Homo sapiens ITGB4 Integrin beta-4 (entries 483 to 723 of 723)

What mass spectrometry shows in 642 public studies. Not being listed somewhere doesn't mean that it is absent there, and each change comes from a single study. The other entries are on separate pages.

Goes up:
  human HCC827 lung adenocarcinoma cells | gefitinib-resistant HCC827/GR vs parental HCC827 | 2.3-fold (n=3)
  human HEK293 cells | AOX expression in COX6B1 knockout vs COX6B1 knockout | 1.9-fold (n=3)
  human HEK293 cells | ATP5F1B knockout vs wild type | quantified only in ATP5F1B KO (n=3)
  human HT29 colorectal cancer cells | PHD2 and GSTP1 double knockout vs control | 2-fold (n=3)
  human induced pluripotent stem cells differentiated into keratinocytes in culture | day 17 of differentiation vs day 0 | 10-fold (n=5)
  human induced pluripotent stem cells differentiated into keratinocytes in culture | passage 0 vs day 17 of differentiation | 5.1-fold (n=5)
  human KOLF2.1J iPSCs differentiated into neurons in culture | day 3 of neuronal differentiation vs undifferentiated iPSCs | 7.2-fold (n=5)
  human KOLF2.1J iPSCs differentiated into neurons in culture | day 7 of neuronal differentiation vs undifferentiated iPSCs | 14-fold (n=5)
  human KOLF2.1J iPSCs differentiated into neurons in culture | day 10 of neuronal differentiation vs undifferentiated iPSCs | 18-fold (n=5)
  human K029A melanoma cells | pitavastatin (24 h) vs DMSO, in BRAF-inhibitor resistant cells | 1.8-fold (n=3)
  human K029A melanoma cells | chronic BRAF-inhibitor resistant vs parental, both DMSO-treated | 17-fold (n=3)
  chronically BRAF-inhibitor adapted human K029A melanoma cells | pitavastatin (24 h) vs DMSO, in LacZ-expressing cells | 1.7-fold (n=3)
  human KGN granulosa tumor cells | PUM2 siRNA vs non-targeting siRNA | 1.5-fold (n=3)
  lung tissue biopsies from adult patients | idiopathic pulmonary fibrosis vs control | 1.7-fold (n=11)
  membrane proteins from human lung adenocarcinoma cell lines | CL1-5 cell line vs CL1-0 cell line | 18-fold (n=3)
  early-stage non-small cell lung cancer tumours | squamous cell carcinoma vs adenocarcinoma | 1.9-fold (n=32)
  primary non-small cell lung tumours from patients | squamous cell carcinoma vs adenocarcinoma | 3.5-fold (n=24)
  human MCF7 breast cancer cells | long-term estrogen-deprived (LTED) vs parental, both serum-starved and unstimulated | 1.7-fold (n=3)
  human MCF7 breast cancer cells | long-term estrogen-deprived (LTED) cells in their own estrogen-free medium vs parental cells in normal medium | 2.5-fold (n=3)
  human MCF7 breast cancer cells | tamoxifen-resistant (TAMR) cells with 4-hydroxytamoxifen vs parental cells in normal medium | 2-fold (n=3)
  human MCF7 breast cancer cells | long-term estrogen deprivation vs parental regular medium | 2-fold (n=3)
  human MDA-MB-231 breast cancer cells | palbociclib (7 days) vs DMSO, in serum-containing medium | 1.8-fold (n=2)
  human MDA-MB-231 triple-negative breast cancer cells | radioresistant vs parental (radiosensitive) | 4.4-fold (n=3)
  formalin-fixed paraffin-embedded pancreas tissue from people | pancreatoblastoma vs normal | 2.3-fold (n=9)
  formalin-fixed paraffin-embedded pancreas tissue from people | pancreatic ductal adenocarcinoma vs normal | 66-fold (n=9)
  pancreatic cells differentiated in vitro from human embryonic stem cell line HUES8 | day 59 duct-like organoids vs day 13 pancreatic progenitors | 1.8-fold (n=3)
  single human PC3 prostate cancer cells | cisplatin-induced drug-resistant cells vs parental | 2-fold (n=72)
  human PC-3 prostate cancer cells | β-boswellic acid (50 µM, 48 h) vs untreated | 1.6-fold (n=3)
  human ReNcell neural stem cells differentiated into neurons | day 3 vs day 0 of neuronal induction, 2D culture | 2.7-fold (n=2)
  human ReNcell neural stem cells differentiated into neurons | day 8 vs day 0 of neuronal induction, 2D culture | 2-fold (n=2)
  human ReNcell neural stem cells differentiated into neurons | day 18 vs day 0 of neuronal induction, 2D culture | 1.6-fold (n=2)
  human ReNcell neural stem cells differentiated into neurons | day 3 vs day 0 of neuronal induction, 3D culture | 1.6-fold (n=2); this study has 2 more such comparisons
  human RPE1 cells arrested in G1 with palbociclib | palbociclib alone (enlarged) vs palbociclib plus Torin1 for 6 days | 1.3-fold (n=3)
  human SH-SY5Y neuroblastoma cells | differentiation for 10 days vs undifferentiated, wild type | 11-fold (n=3)
  human SK-HEP-1 hepatocellular carcinoma cells | 3D culture vs 2D culture | 2.2-fold (n=4)
  skin tape strips from adults with moderate-to-severe atopic dermatitis, abrocitinib arm | abrocitinib 4 weeks vs before treatment, lesional skin | 1.6-fold (n=11)
  human SUM159 breast cancer cells | MZ1-resistant vs parental | 3.8-fold (n=4)
  laser-microdissected grey matter of temporal cortex from human post-mortem brain | semantic dementia vs non-demented controls | 2.5-fold (n=22)
  post-mortem middle temporal lobe grey matter from human donors | early-onset Alzheimer's disease vs age-matched cognitively unimpaired younger controls | 1.7-fold (n=11)
  human umbilical vein endothelial cells (HUVEC) cultured under flow or static conditions | laminar shear stress vs static | 2-fold (n=4)
  human umbilical vein endothelial cells (HUVEC) cultured under flow or static conditions | laminar vs oscillatory shear stress | 3.9-fold (n=4)
  laser-microdissected formalin-fixed post-mortem human brain tissue | MS chronic inactive lesion vs control white matter | 3.2-fold (n=3)

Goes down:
  human 22Rv1 prostate cancer cells vs human RWPE-1 benign prostate epithelial cells | 22Rv1 prostate cancer cells vs benign RWPE-1 cells, both in MEM | 3.4-fold (n=3)
  human A375 melanoma cells | 6-thioguanine vs untreated, in parental cells | 2.3-fold (n=3, technical repeats)
  human A375 melanoma cells | CR-1-31-B (10 nM, 36 h) vs DMSO | 1.8-fold (n=4)
  human A549 cells | NS1 G184R vs NS1 G184 virus (F103/M106 background) | 1.5-fold (n=6)
  human A549 cells | influenza A virus infection (18 h) vs mock | 2.3-fold (n=3)
  human A549-ACE2 cells | tubercidin vs DMSO, SARS-CoV infected | 1.6-fold (n=4)
  human A549-ACE2 cells | tubercidin vs DMSO, SARS-CoV-2 infected | 1.8-fold (n=4)
  adrenal gland tissue from children | adrenocortical tumour vs normal adrenal tissue | 2.8-fold (n=32)
  surgically resected breast tissue from patients with triple-negative breast cancer | triple-negative breast tumor vs matched adjacent non-tumor tissue | 3.5-fold (n=9)
  human BT474 breast cancer cells | 20 µM E2 vs untreated | 2.8-fold (n=4)
  human BT-549 breast cancer cells vs human MCF-10A breast epithelial cells | BT-549 triple-negative breast cancer cells vs non-tumorigenic MCF-10A cells | 180-fold (n=9)
  human C3A hepatocellular carcinoma cells | 3D culture vs 2D culture | 1.8-fold (n=3)
  human Calu-3 cells | SARS-CoV-2 infection (24 h) vs mock | 1.5-fold (n=3)
  colon tissue of patients with metastatic colorectal cancer | primary colorectal carcinoma vs normal adjacent mucosa | 3.2-fold (n=4)
  colorectal carcinoma tissue vs colorectal adenoma tissue | colorectal cancer vs adenoma | 1.5-fold (n=30)
  cultured human cells | covalent PIN1 inhibitor CL41 vs DMSO | 1.8-fold (n=2)
  cultured human cells | covalent PIN1 inhibitor CL71 vs DMSO | 1.4-fold (n=2)
  laser-microdissected epithelial cells from human fallopian tube lesions and high-grade serous carcinoma | STIL vs FOXJ1-negative epithelium | 1.9-fold (n=8)
  laser-microdissected epithelial cells from human fallopian tube lesions and high-grade serous carcinoma | invasive carcinoma vs FOXJ1-negative epithelium | 1.8-fold (n=6)
  patient-derived human glioblastoma stem cells | LAMP2A knockdown vs control | 1.8-fold (n=4)
  patient-derived GNS166 glioma stem cells | 5 µM DDI199 (48 h) vs untreated | 2.2-fold (n=3)
  patient-derived GNS166 glioma stem cells cultured as adherent neural stem cell cultures | 5 µM FRB44 vs untreated | 2-fold (n=4)
  patient-derived GNS166 glioma stem cells cultured as adherent neural stem cell cultures | 5 µM FRB56 vs untreated | 2.5-fold (n=4)
  human HCT116 colorectal cancer cells | BRG1 knockout after 8 months vs early time point | 3.4-fold (n=2)
  human HCT116 cells with auxin-inducible degron-tagged UPF1 | auxin-induced UPF1 depletion (24 h) vs DMSO | 1.8-fold (n=4)
  human HEK293 wild-type cells | hypoxia (1% O2, 1 week) vs normoxia (21% O2) | 1.6-fold (n=3)
  induced hepatocytes differentiated from human iPSCs in culture vs human induced pluripotent stem cells | induced hepatocytes vs iPSCs, both control | quantified only in iPSC control (n=5)
  H9 human embryonic stem cells differentiating into induced neurons by NGN2 induction | day 2 vs day 0 of neuronal differentiation | 1.7-fold (n=2)
  H9 human embryonic stem cells differentiating into induced neurons by NGN2 induction | day 4 vs day 0 of neuronal differentiation | 2.5-fold (n=2)
  H9 human embryonic stem cells differentiating into induced neurons by NGN2 induction | day 6 vs day 0 of neuronal differentiation | 3.5-fold (n=2)
  H9 human embryonic stem cells differentiating into induced neurons by NGN2 induction | day 8 vs day 0 of neuronal differentiation | 2.1-fold (n=2); this study has 2 more such comparisons
  human iPSC-derived cells carrying doxycycline-inducible NGN2, cultured feeder-free | day 7 of neuronal induction vs undifferentiated iPSCs | quantified only in iPSC (n=3)
  human iPSC-derived cells carrying doxycycline-inducible NGN2, cultured feeder-free | day 14 of neuronal induction vs undifferentiated iPSCs | quantified only in iPSC (n=3)
  human jejunal enteroids derived from adult stem cells | apical-out suspension culture vs Matrigel culture, both in differentiation medium for 6 days | 3.4-fold (n=4)
  human JMSU1 bladder cancer cells | erdafitinib-resistant vs parental | 5.6-fold (n=3)
  human K029A melanoma cells | pitavastatin plus GGPP vs pitavastatin alone, in BRAF-inhibitor resistant cells | 1.7-fold (n=3)
  human LM3 hepatocellular carcinoma cells | MALAT1 knockdown vs negative control | 1.6-fold (n=3)
  human LNCaP prostate cancer cells vs human RWPE-1 benign prostate epithelial cells | LNCaP prostate cancer cells vs benign RWPE-1 cells, both in MEM | 2.2-fold (n=3)
  early-stage non-small cell lung cancer tumours | large cell neuroendocrine carcinoma vs adenocarcinoma | 1.8-fold (n=10)
  formalin-fixed paraffin-embedded non-small cell lung cancer tissue | lung adenocarcinoma vs squamous cell carcinoma | 5.4-fold (n=14)
  human LX-2 hepatic stellate cell line lysates | TGF-β1 vs untreated | 1.7-fold (n=6)
  human MCF10A cells | TGF-β1 (10 days) vs untreated | 1.7-fold (n=2)
  human MDA-MB-231 triple-negative breast cancer cells | TR-57 (150 nM, 48 h) vs DMSO vehicle | 1.5-fold (n=11)
  human MDA-MB-231 breast cancer cells vs human MCF-10A breast epithelial cells | MDA-MB-231 triple-negative breast cancer cells vs non-tumorigenic MCF-10A cells | 3.9-fold (n=9)
  human MiaPaCa-2 pancreatic cancer cells | WEHI-092 (10 µM, 24 h) vs DMSO | 1.9-fold (n=5)
  human epithelial ovarian cancer cells | re-adherent cells vs spheroids | 1.3-fold (n=3)
  cell surface proteins of human OVCAR-8 ovarian cancer cells | ATG9A knockout vs sgGAL4 control | 2.2-fold (n=3)
  human pancreatic ductal adenocarcinoma cells | sotorasib (5 days) vs DMSO | 2.7-fold (n=3)
  human PaTu-8902 pancreatic cancer cells | 5 uM brequinar (7 days) vs DMSO | 2.2-fold (n=3)
  human PC-3 prostate cancer cells | long-term zinc treatment vs untreated | 9.7-fold (n=3)
  human induced pluripotent stem cell-derived retinal pigment epithelium monolayers | 12 h after enzymatic dissociation vs undissociated monolayer | 1.7-fold (n=3)
  human induced pluripotent stem cell-derived retinal pigment epithelium monolayers | 48 h after enzymatic dissociation vs undissociated monolayer | 1.8-fold (n=3)
  human RPE1 cells arrested in G1 with palbociclib | enlarged cells vs contact-inhibited cells, both in palbociclib for 6 days | 1.6-fold (n=3)
  human SKBR3 cells | 10-fold excess cysteine vs complete medium (24 h) | 3.5-fold (n=3)
  skin biopsies of human volunteers and psoriasis patients | psoriatic lesional skin vs healthy skin | 2.7-fold (n=5)
  skin biopsies of human volunteers and psoriasis patients | lesional vs normally looking skin of psoriasis patients | 2.2-fold (n=5)
  human SW620 colorectal cancer cells | oxaliplatin vs untreated, both with OGT knockdown | 1.7-fold (n=3)
  human U251 glioblastoma cells under continuous temozolomide treatment | temozolomide for 3 days vs untreated | 1.6-fold (n=5)
  human U251 glioblastoma cells under continuous temozolomide treatment | temozolomide for 6 days vs untreated | 2.1-fold (n=5)
  human U251 glioblastoma cells under continuous temozolomide treatment | temozolomide for 10 days vs untreated | 1.9-fold (n=5)
  human U251 glioblastoma cells under continuous temozolomide treatment | temozolomide for 13 days vs untreated | 1.7-fold (n=5)
  human U251 glioblastoma cells under continuous temozolomide treatment | temozolomide for 21 days vs untreated | 1.8-fold (n=5)
  human umbilical vein endothelial cells (HUVEC) cultured under flow or static conditions | oscillatory shear stress vs static | 2-fold (n=4)
  uterine fibroid tissue from women undergoing surgery vs uterine myometrium tissue from women undergoing surgery for uterine fibroids | fibroid vs myometrium | 1.5-fold (n=39)

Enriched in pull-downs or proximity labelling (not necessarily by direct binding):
  anti-HA pull-downs from human A549 cells constitutively expressing HA-tagged proteins | HA-calnexin pull-down vs HA tag alone, mock-infected | quantified only in CNX mock (n=4)
  anti-HA pull-downs from human A549 cells expressing HA-tagged viral proteins | HA-SARS-CoV ORF8 pull-down vs control pull-down | 16-fold (n=4)
  streptavidin pull-downs of biotinylated proteins from CD9-knockout human A549 lung epithelial cells | CD9-TurboID vs cytosolic TurboID, 60 min biotin | quantified only in CD9 uninfected 60 min (n=3)
  streptavidin pull-downs of biotinylated proteins from CD9-knockout human A549 lung epithelial cells | CD9-TurboID vs cytosolic TurboID, 240 min biotin | 4.8-fold (n=3)
  streptavidin pull-downs of surface proximity-biotinylated proteins from human BLM melanoma cells | anti-PD-L1 proximity biotinylation pull-down vs IgG1 isotype control | 3.2-fold (n=3)
  anti-FLAG pull-downs from human BT-12 atypical teratoid rhabdoid tumor cells | 3xFLAG-AMBRA1 pull-down vs 3xFLAG alone | 2.2-fold (n=5)
  avidin pull-downs from cultured human epithelial cells surface-labelled on ice | furan-biotin BF with NBS oxidation vs DMSO only | quantified only in BF + NBS (n=3)
  avidin pull-downs from cultured human epithelial cells surface-labelled on ice | furan-biotin BF6 with NBS oxidation vs DMSO only | quantified only in BF6 + NBS (n=3)
  immunoprecipitates from DSP-crosslinked human HCT116 cells | anti-PDZD8 immunoprecipitation vs no-antibody control | 3.2-fold (n=3)
  immunoprecipitates from DSP-crosslinked human HCT116 cells | anti-Protrudin immunoprecipitation vs no-antibody control | 4.2-fold (n=3)
  cell surface of human 293T cells | biotinylated glycoproteins vs non-biotinylated background, TECPR2 mutant cells | 250-fold (n=4)
  acyl-biotin exchange pull-downs from human umbilical vein endothelial cells (HUVEC) | hydroxylamine-treated vs no-hydroxylamine control, oleic acid-treated cells | quantified only in OA +HA (n=2)
  RIME pull-downs from human MCF-7 cells | ERα pull-down vs IgG, both DMSO-treated | quantified only in ER DMSO (n=4)
  RIME pull-downs from human MCF-7 cells | ERα pull-down vs IgG, both dTRIM24-treated | quantified only in ER dTRIM24 (n=4)
  RIME pull-downs from human MCF7 cells | anti-ER pull-down vs rabbit IgG, both Nutlin-treated | quantified only in ER Nutlin (n=4)
  anti-FLAG pull-downs from human MDA-MB-231 cells | Flag-UBL3 pull-down vs Flag empty vector | 16-fold (n=3)
  anti-FLAG pull-downs from human MDA-MB-231 cells | Flag-UBL3 pull-down vs Flag-UBL3 C113/114A mutant pull-down | 32-fold (n=3)
  streptavidin pull-downs of newly synthesized extracellular matrix proteins from human NCI-H358 lung carcinoma cells grown in decellularized rat lung scaffolds | Ac4GalNAz-labelled pull-down vs vehicle (DMSO) pull-down | 4.7-fold (n=3)
  immunoprecipitates from human PC9 lung adenocarcinoma cells (EGFR Del19) | cetuximab (EGFR) pull-down vs mouse IgG, PC9 cells | quantified only in PC9 EGFR (n=3)
  NeutrAvidin pull-downs from polarized human T84 cell monolayers on transwell inserts | basolateral biotinylated pull-down vs non-biotinylated background | 38-fold (n=4)

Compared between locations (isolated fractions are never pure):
  Homo sapiens | primary adipocytes vs stromal vascular fraction | 47-fold higher (n=7)
  Homo sapiens culture medium | CAF secretome vs colorectal cancer cell secretome | 1.5-fold lower (n=9)
  Homo sapiens | cancer-associated fibroblasts vs cancer cell lines | 8.9-fold lower (n=3)
  cortical brain tissue of healthy adult humans | isolated cerebral vessels vs bulk cortical tissue | 5.5-fold higher (n=4)
  Homo sapiens | cultured fibroblasts vs cultured keratinocytes | quantified only in keratinocytes (n=5)
  conditioned medium of human DiFi colorectal cancer cells | exomeres vs extracellular vesicle pellet, 2D culture | 23-fold lower (n=3)
  conditioned medium of human DiFi colorectal cancer cells | supermeres vs extracellular vesicle pellet, 2D culture | 30-fold lower (n=3)
  conditioned medium of human DiFi colorectal cancer cells | exomeres vs extracellular vesicle pellet, 3D culture | 6.2-fold lower (n=3)
  conditioned medium of human DiFi colorectal cancer cells | supermeres vs extracellular vesicle pellet, 3D culture | 28-fold lower (n=3)
  conditioned medium of human DiFi colorectal cancer cells grown in a 3D hollow-fiber bioreactor | non-vesicular fraction vs small EVs | 64-fold lower (n=4)
  laser-microdissected epithelial cells from human fallopian tube lesions and high-grade serous carcinoma | FOXJ1-positive vs FOXJ1-negative epithelium | 1.5-fold lower (n=25)
  Homo sapiens | immortalized HCMEC/D3 cells vs primary HBMVEC | 3.4-fold lower (n=3)
  Homo sapiens | HCT116 vs HCT15 cells, both with BSA vehicle | 2.1-fold higher (n=6)
  Homo sapiens | HT-29 cells vs iPSCs | 13-fold higher (n=3)
  Homo sapiens | KURAMOCHI vs NIHOVCAR3 cells | 2-fold higher (n=6)
  Homo sapiens | KURAMOCHI vs CAOV3 cells | 2.6-fold lower (n=6)
  Homo sapiens | ductal organoids vs exocrine tissue | 19-fold higher (n=2)
  Homo sapiens | islets vs exocrine tissue, non-pregnant | 1.9-fold lower (n=6)
  Homo sapiens | stroma vs tumor epithelium | 17-fold lower (n=15)
  Homo sapiens | subacromial bursa vs supraspinatus tendon | 2-fold higher (n=7)
  human SW480 colorectal cancer cells | small extracellular vesicles vs cell lysate | 210-fold higher (n=3)
  human SW480 colorectal cancer cells | large extracellular vesicles vs cell lysate | 150-fold higher (n=3)
  human SW480 colorectal cancer cells | small membrane-bound remnants vs cell lysate | 34-fold higher (n=3)
  human SW620 colorectal cancer cells | small extracellular vesicles vs cell lysate | 180-fold higher (n=3)
  human SW620 colorectal cancer cells | large extracellular vesicles vs cell lysate | 110-fold higher (n=3)
  human SW620 colorectal cancer cells | small membrane-bound remnants vs cell lysate | 37-fold higher (n=3)

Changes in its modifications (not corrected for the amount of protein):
  K915 ubiquitylation (GlyGly on lysine) (P16144): left atrial appendage tissue of patients undergoing cardiac valve surgery | atrial fibrillation vs sinus rhythm | 6.5-fold higher (n=3)
  S1069 phosphorylation (P16144): human HCT116 cells | Salmonella infection (30 min) vs uninfected | 2-fold lower (n=3)
  S1069 phosphorylation (P16144): human HCT116 cells | Salmonella infection for 2 h vs 30 min | 1.6-fold higher (n=3)
  S1069 phosphorylation (P16144): human MIA PaCa-2 cells | 10% serum (10 min) vs untreated | 2-fold lower (n=4)
  S1208 phosphorylation (P16144): human DLD-1 cells | 10% serum (10 min) vs untreated | 3.9-fold lower (n=4)
  S1209 phosphorylation (P16144): human DLD-1 cells | 10% serum (10 min) vs untreated | 16-fold lower (n=4)
  S1364 phosphorylation (P16144): human HaCaT cells | 10% serum (10 min) vs untreated | 6.8-fold higher (n=4)
  S1454 phosphorylation (P16144): human 5637 bladder cancer cells | hypoxia and glucose deprivation vs normoxia and glucose-replete | 4.6-fold higher (n=3)
  S1454 phosphorylation (P16144): human BT-474 cells | 10% serum (10 min) vs untreated | 1.7-fold higher (n=4)
  S1454 phosphorylation (P16144): human MIA PaCa-2 cells | 10% serum (10 min) vs untreated | 3.2-fold lower (n=4)
  S1454 phosphorylation (P16144): human OVCAR5 ovarian cancer cells | cisplatin for 24 h vs untreated, V5 control cells | 1.9-fold higher (n=4)
  S1454 phosphorylation (P16144): human OVCAR5 ovarian cancer cells | cisplatin for 24 h vs untreated, V5-CT45 cells | 2.6-fold higher (n=4)
  S1454 phosphorylation (P16144): human U251 glioblastoma cells | 10 µM L41 (72 h) vs untreated | 2.4-fold higher (n=4)
  S1457 phosphorylation (P16144): human PANC-1 pancreatic carcinoma cells | vvDD-IL2 vaccinia virus infection vs mock | 1.3-fold lower (n=4)
  S1457 phosphorylation (P16144): human SW-480 colorectal adenocarcinoma cells | LB-100 (4 µM, 12 h) vs untreated | 1.8-fold higher (n=4)
  S1457 phosphorylation (P16144): human T24 bladder cancer cells | hypoxia and glucose deprivation vs normoxia and glucose-replete | 5.5-fold lower (n=3)
  S1474 phosphorylation (P16144): human MDA-MB-231 breast cancer cells | 500 nM HSND80 (4 h) vs DMSO | 2.2-fold lower (n=4)
  S1483 phosphorylation (P16144): human 5637 bladder cancer cells | hypoxia and glucose deprivation vs normoxia and glucose-replete | 2.4-fold higher (n=3)
  S1483 phosphorylation (P16144): human DLD-1 cells | 10% serum (10 min) vs untreated | 3.1-fold higher (n=4)
  S1483 phosphorylation (P16144): human NCI-H358 lung cancer cells | MRTX1257 (72 h) vs DMSO | 1.8-fold lower (n=4)
  S1483 phosphorylation (P16144): human HaCaT cells | 10% serum (10 min) vs untreated | 2.1-fold higher (n=4)
  S1483 phosphorylation (P16144): human HCT116 cells | Salmonella infection (30 min) vs uninfected | 2.2-fold higher (n=3)
  S1483 phosphorylation (P16144): human HCT116 cells | Salmonella infection for 2 h vs 30 min | 1.6-fold lower (n=3)
  S1483 phosphorylation (P16144): human OVCAR5 ovarian cancer cells | cisplatin for 24 h vs untreated, V5-CT45 cells | 1.9-fold higher (n=4)
  S1483 phosphorylation (P16144): human SW-480 colorectal adenocarcinoma cells | LB-100 (4 µM, 12 h) vs untreated | 1.5-fold higher (n=4)
  S1483 phosphorylation (P16144): human SW837 colorectal cancer cells | MRTX1257 (72 h) vs DMSO | 1.3-fold lower (n=4)
  S1485 phosphorylation (P16144): human 5637 bladder cancer cells | hypoxia and glucose deprivation vs normoxia and glucose-replete | 6.5-fold higher (n=3)
  S1485 phosphorylation (P16144): human NCI-H358 lung cancer cells | MRTX1257 (24 h) vs DMSO | 1.4-fold lower (n=4)
  S1485 phosphorylation (P16144): human HaCaT cells | 10% serum (10 min) vs untreated | 2.1-fold lower (n=4)
  S1485 phosphorylation (P16144): human HCT116 cells | Salmonella infection for 2 h vs 30 min | 1.6-fold higher (n=3)
  S1486 phosphorylation (P16144): human OVCAR5 ovarian cancer cells | cisplatin for 24 h vs untreated, V5 control cells | 1.9-fold higher (n=4)
  S1486 phosphorylation (P16144): human SW-480 colorectal adenocarcinoma cells | LB-100 (4 µM, 12 h) vs untreated | 4.6-fold higher (n=4)
  S1494 phosphorylation (P16144): human HCT116 cells | Salmonella infection (30 min) vs uninfected | 1.9-fold lower (n=3)
  S1494 phosphorylation (P16144): human HCT116 cells | Salmonella infection for 2 h vs 30 min | 1.7-fold higher (n=3)
  S1494 phosphorylation (P16144): human liver cancer cells | PIM3 overexpression vs control | 1.9-fold higher (n=3)
  S1494 phosphorylation (P16144): human OVCAR5 ovarian cancer cells | cisplatin for 24 h vs untreated, V5-CT45 cells | 1.8-fold higher (n=4)
  S1494 phosphorylation (P16144): human SW837 colorectal cancer cells | MRTX1257 (72 h) vs DMSO | 1.9-fold lower (n=4)
  S1494 phosphorylation (P16144): human U251 glioblastoma cells | 10 µM L41 (72 h) vs untreated | 1.6-fold higher (n=4)
  S1498 phosphorylation (P16144): human 5637 bladder cancer cells | hypoxia and glucose deprivation vs normoxia and glucose-replete | 1.7-fold lower (n=3)
  S1498 phosphorylation (P16144): human A549 cells | HBSS starvation (1 h) vs fed DMEM | 1.8-fold lower (n=6)
  S1498 phosphorylation (P16144): human HCT116 cells | Salmonella infection (30 min) vs uninfected | 1.7-fold lower (n=3)
  S1498 phosphorylation (P16144): human HCT116 cells | Salmonella infection for 2 h vs 30 min | 1.6-fold higher (n=3)
  S1498 phosphorylation (P16144): human OVCAR5 ovarian cancer cells | cisplatin for 24 h vs untreated, V5-CT45 cells | 3.3-fold higher (n=4)
  S1501 phosphorylation (P16144): human A549 cells | HBSS starvation (1 h) vs fed DMEM | 2.2-fold lower (n=6)
  S1501 phosphorylation (P16144): human HCT116 cells | Salmonella infection (30 min) vs uninfected | 2.3-fold lower (n=3)
  S1501 phosphorylation (P16144): human HCT116 cells | Salmonella infection for 2 h vs 30 min | 1.8-fold higher (n=3)
  S1501 phosphorylation (P16144): human SW-480 colorectal adenocarcinoma cells | LB-100 (4 µM, 12 h) vs untreated | 1.8-fold higher (n=4)
  S1515 phosphorylation (P16144): human A549 cells | HBSS starvation (1 h) vs fed DMEM | 1.5-fold lower (n=6)
  S1515 phosphorylation (P16144): human HCT116 cells | Salmonella infection (30 min) vs uninfected | 1.8-fold lower (n=3)
  S1515 phosphorylation (P16144): human HCT116 cells | Salmonella infection for 2 h vs 30 min | 1.6-fold higher (n=3)
  S1515 phosphorylation (P16144): human OVCAR5 ovarian cancer cells | cisplatin for 24 h vs untreated, V5 control cells | 2.6-fold higher (n=4)
  S1518 phosphorylation (P16144): human A549 cells | HBSS starvation (1 h) vs fed DMEM | 1.7-fold lower (n=6)
  S1518 phosphorylation (P16144): human HaCaT cells | 10% serum (10 min) vs untreated | 2.4-fold lower (n=4)
  S1518 phosphorylation (P16144): human OVCAR5 ovarian cancer cells | cisplatin for 24 h vs untreated, V5 control cells | 3.8-fold higher (n=4)
  S1518 phosphorylation (P16144): human OVCAR5 ovarian cancer cells | cisplatin for 24 h vs untreated, V5-CT45 cells | 5.6-fold higher (n=4)
  S1521 phosphorylation (P16144): human 5637 bladder cancer cells | hypoxia and glucose deprivation vs normoxia and glucose-replete | 4-fold lower (n=3)
  S1521 phosphorylation (P16144): human HaCaT cells | 10% serum (10 min) vs untreated | 11-fold lower (n=4)
  S1521 phosphorylation (P16144): human HCT116 cells | Salmonella infection (30 min) vs uninfected | 2.3-fold lower (n=3)
  S1521 phosphorylation (P16144): human HCT116 cells | Salmonella infection for 2 h vs 30 min | 1.9-fold higher (n=3)
  S1537 phosphorylation (P16144): human 5637 bladder cancer cells | hypoxia and glucose deprivation vs normoxia and glucose-replete | 1.5-fold higher (n=3)
  S1547 phosphorylation (P16144): human DLD-1 cells | 10% serum (10 min) vs untreated | 1.7-fold lower (n=4)
  S1547 phosphorylation (P16144): human liver cancer cells | PIM3 overexpression vs control | 1.8-fold higher (n=3)
  S1547 phosphorylation (P16144): human OE19 oesophageal adenocarcinoma cells | lapatinib (24 h) vs DMSO | 1.7-fold higher (n=3)
  S1604 phosphorylation (P16144): human HaCaT cells | 10% serum (10 min) vs untreated | 1.7-fold higher (n=4)
  S1696 phosphorylation (P16144): human NCI-H358 lung cancer cells | MRTX1257 (72 h) vs DMSO | 2-fold lower (n=4)
  S1696 phosphorylation (P16144): human SW837 colorectal cancer cells | MRTX1257 (72 h) vs DMSO | 2.2-fold lower (n=4)
  S1696 phosphorylation (P16144): human U251 glioblastoma cells | 10 µM L41 (72 h) vs untreated | 1.9-fold higher (n=4)
  S1747 phosphorylation (P16144): human DLD-1 cells | 10% serum (10 min) vs untreated | 1.7-fold lower (n=4)
  S1791 phosphorylation (P16144): human HaCaT cells | 10% serum (10 min) vs untreated | 1.6-fold lower (n=4)
  S809 phosphorylation (P16144): human HaCaT cells | 10% serum (10 min) vs untreated | 2.2-fold higher (n=4)
  S809 phosphorylation (P16144): human OVCAR5 ovarian cancer cells | cisplatin for 24 h vs untreated, V5 control cells | 3.8-fold lower (n=4)
  T1455 phosphorylation (P16144): human HCT116 cells | Salmonella infection (30 min) vs uninfected | 1.5-fold lower (n=3)
  T1455 phosphorylation (P16144): human OVCAR5 ovarian cancer cells | cisplatin for 24 h vs untreated, V5-CT45 cells | 2.5-fold higher (n=4)
  T1487 phosphorylation (P16144): human HCT116 cells | Salmonella infection (30 min) vs uninfected | 1.6-fold lower (n=3)
  T1487 phosphorylation (P16144): human liver cancer cells | PIM3 overexpression vs control | 2.4-fold higher (n=3)
  T1487 phosphorylation (P16144): human OVCAR5 ovarian cancer cells | cisplatin for 24 h vs untreated, V5 control cells | 3.2-fold higher (n=4)
  T1487 phosphorylation (P16144): human OVCAR5 ovarian cancer cells | cisplatin for 24 h vs untreated, V5-CT45 cells | 9.1-fold higher (n=4)
  T1496 phosphorylation (P16144): human 5637 bladder cancer cells | hypoxia and glucose deprivation vs normoxia and glucose-replete | 5.2-fold lower (n=3)
  T1496 phosphorylation (P16144): human HCT116 cells | Salmonella infection (30 min) vs uninfected | 1.9-fold lower (n=3)
  T1496 phosphorylation (P16144): human HCT116 cells | Salmonella infection for 2 h vs 30 min | 1.8-fold higher (n=3)
  T1504 phosphorylation (P16144): human SW-480 colorectal adenocarcinoma cells | LB-100 (4 µM, 12 h) vs untreated | 2-fold higher (n=4)
  T1512 phosphorylation (P16144): human HCT116 cells | Salmonella infection (30 min) vs uninfected | 1.9-fold lower (n=3)
  T1512 phosphorylation (P16144): human HCT116 cells | Salmonella infection for 2 h vs 30 min | 1.8-fold higher (n=3)
  T1512 phosphorylation (P16144): human OVCAR5 ovarian cancer cells | cisplatin for 24 h vs untreated, V5 control cells | 5.3-fold higher (n=4)
  T1512 phosphorylation (P16144): human OVCAR5 ovarian cancer cells | cisplatin for 24 h vs untreated, V5-CT45 cells | 12-fold higher (n=4)
  T1530 phosphorylation (P16144): human NCI-H358 lung cancer cells | MRTX1257 (72 h) vs DMSO | 1.8-fold lower (n=4)
  T1530 phosphorylation (P16144): human liver cancer cells | PIM3 overexpression vs control | 2.1-fold higher (n=3)
  T973 phosphorylation (P16144): human MIA PaCa-2 cells | 10% serum (10 min) vs untreated | 10-fold lower (n=4)
  Y1492 phosphorylation (P16144): human A549 cells | HBSS starvation (1 h) vs fed DMEM | 2.7-fold lower (n=6)